**PC 34:6**

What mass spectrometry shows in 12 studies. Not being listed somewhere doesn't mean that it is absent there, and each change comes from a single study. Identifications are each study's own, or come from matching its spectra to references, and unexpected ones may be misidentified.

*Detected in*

- eggs (Aedes albopictus): 1 study
- skeletal muscle (Danio rerio): 1 study
- blood serum (Homo sapiens): 1 study
- Huh7 cells (Homo sapiens): 1 study
- skeletal muscle (Mus musculus): 1 study
- kidney (Mus musculus): 1 study
- liver (Mus musculus): 1 study
- pancreatic cancer cells (Mus musculus): 1 study
- supraspinatus muscle (Rattus norvegicus): 1 study
- distal colon (Rattus norvegicus): 1 study

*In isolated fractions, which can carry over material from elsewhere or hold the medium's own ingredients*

- skeletal muscle, mitochondria (Mus musculus): 1 study

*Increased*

- lauric acid-rich diet vs normal chow, both with vehicle [plasma of female mice with experimental autoimmune encephalomyelitis]: 19x (n=9)
- alpha-eleostearic acid (50 uM, 24 h) vs vehicle, in RPMI [mouse pancreatic ductal adenocarcinoma mPDAC1 cells cultured in RPMI]: 130x (n=3)
- alpha-eleostearic acid (50 uM, 24 h) vs vehicle, in TIFM [mouse pancreatic ductal adenocarcinoma mPDAC1 cells cultured in tumor interstitial fluid medium (TIFM)]: 1400x (n=3)
- alpha-eleostearic acid (50 uM, 24 h) vs vehicle, in TIFM plus arginine [mouse pancreatic ductal adenocarcinoma mPDAC1 cells cultured in TIFM supplemented with arginine (1.149 mM)]: 650x (n=3)
- tung oil-BSA vs fatty acid-free BSA, cells in TIFM [mouse mPDAC1 pancreatic cancer cells cultured in TIFM (tumor interstitial fluid medium)]: quantified only in TIFM tung oil (n=3)